# EIF4A1 (RNA helicase) in Sus scrofa

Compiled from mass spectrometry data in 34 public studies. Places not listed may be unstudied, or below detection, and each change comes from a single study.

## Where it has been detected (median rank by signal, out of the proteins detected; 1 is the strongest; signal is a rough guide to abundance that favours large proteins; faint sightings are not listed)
  pituitary gland — rank 41 of 6400 (1 study)
  pancreatic ductal organoids — rank 100 of 8300 (1 study)
  granulosa cells — rank 82 of 3700 (2 studies, 34 to 130)
  anterior pituitary cells — rank 110 of 6400 (1 study)
  pancreas — rank 130 of 6500 (2 studies, 97 to 160)
  jejunum (Sus scrofa domesticus with Porcine epidemic diarrhea virus) — rank 56 of 1300 (1 study)
  airway leukocytes — rank 91 of 2400 (1 study)
  endometrium — rank 150 of 5100 (1 study)
  jejunum — rank 88 of 1300 (1 study)
  IPEC-J2 cells — rank 120 of 2000 (1 study)
  lung — rank 210 of 4200 (2 studies, 130 to 290)
  IPEC-J2 cells (Sus scrofa with Salmonella enterica) — rank 160 of 2100 (1 study)
  lung lower lobe — rank 210 of 3200 (1 study)
  lung upper lobe — rank 200 of 2900 (1 study)
  duodenum — rank 250 of 3500 (1 study)
  ileum — rank 250 of 3300 (1 study)
  distal colon — rank 250 of 3200 (1 study)
  stomach pylorus — rank 290 of 3000 (1 study)
  longissimus dorsi muscle — rank 370 of 5100 (1 study)
  proximal colon — rank 320 of 3500 (1 study)
  peripheral blood mononuclear cells — rank 290 of 2800 (1 study)
  oocytes — rank 240 of 1700 (1 study)
  jejunum — rank 360 of 3500 (1 study)
  liver — rank 390 of 3700 (2 studies, 340 to 450)
  cecum — rank 390 of 3500 (1 study)
  breast — rank 330 of 2200 (1 study)
  caudate nucleus — rank 560 of 5100 (1 study)
  skeletal muscle — rank 430 of 3000 (1 study)
  heart left ventricle — rank 490 of 3500 (1 study)
  stomach fundus — rank 440 of 2400 (1 study)
  lung — rank 610 of 4600 (1 study)
  heart — rank 610 of 1400 (1 study)
  sperm — rank 840 of 1800 (1 study)
  left ventricle — rank 1400 of 5000 (1 study)
  left atrium — rank 1500 of 5200 (1 study)
  small intestine submucosa — rank 760 of 1300 (1 study)
  right atrium — rank 1500 of 5200 (1 study)
  kidney — rank 1200 of 3300 (1 study)
  right ventricle — rank 1600 of 5000 (1 study)
  heart — rank 1100 of 2400 (1 study)
  sperm — rank 950 of 1700 (1 study)
  cerebral cortex — rank 2300 of 4600 (1 study)

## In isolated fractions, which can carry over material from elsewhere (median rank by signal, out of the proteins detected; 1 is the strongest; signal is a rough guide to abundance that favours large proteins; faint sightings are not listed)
  liver, cytosol — rank 310 of 1300 (1 study)
  breast, decellularized extracellular matrix — rank 320 of 1300 (1 study)
  liver, microsomes — rank 470 of 1600 (1 study)
  gastric parietal cells, tubulovesicles — rank 670 of 2400 (1 study)
  gastric parietal cells, stimulation-associated vesicles — rank 700 of 2400 (1 study)